Hex2Cer 18:1;O2/26:0

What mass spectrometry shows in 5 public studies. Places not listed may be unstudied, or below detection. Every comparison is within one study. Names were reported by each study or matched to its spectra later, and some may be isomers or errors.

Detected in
- Angus cells (Canis lupus familiaris) — 1 study
- superior frontal white matter (Homo sapiens) — 1 study
- superior parietal white matter (Homo sapiens) — 1 study
- hippocampus (Homo sapiens) — 1 study
- feces (Homo sapiens) — 1 study
- MIA PaCa-2 cells (Homo sapiens) — 1 study